Title: PE 18:2_20:3

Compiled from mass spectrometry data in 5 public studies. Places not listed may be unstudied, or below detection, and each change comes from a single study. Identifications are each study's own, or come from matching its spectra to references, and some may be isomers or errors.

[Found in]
tongue (Homo sapiens): 1 study
MCF-7 cells (Homo sapiens): 1 study
T-47D cells (Homo sapiens): 1 study
A549 cells (Homo sapiens): 1 study
bone marrow-derived macrophages (Mus musculus): 1 study
liver (Mus musculus): 1 study

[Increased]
bone marrow-derived macrophages from male C57BL/6J mice; acetylated LDL preload vs untreated: 2.5x (n=4)
bone marrow-derived macrophages from male C57BL/6J mice; TLR2 ligand (48 h) vs untreated: 1.6x (n=4)
bone marrow-derived macrophages from male C57BL/6J mice; TLR9 ligand (48 h) vs untreated: 1.6x (n=4)
bone marrow-derived macrophages from male C57BL/6J mice; TLR2 ligand (48 h) vs no ligand, both preloaded with acetylated LDL: 1.6x (n=4); this study has 2 more such comparisons
human MCF-7 breast cancer cells; palbociclib (200 nM, 7 days) vs DMSO: 1.8x (n=4)
human MCF-7 breast cancer cells; giredestrant plus palbociclib (7 days) vs DMSO: 2.2x (n=4)
human T-47D breast cancer cells; palbociclib (200 nM, 7 days) vs DMSO: 1.8x (n=4)
human T-47D breast cancer cells; giredestrant plus palbociclib (7 days) vs DMSO: 2.5x (n=4)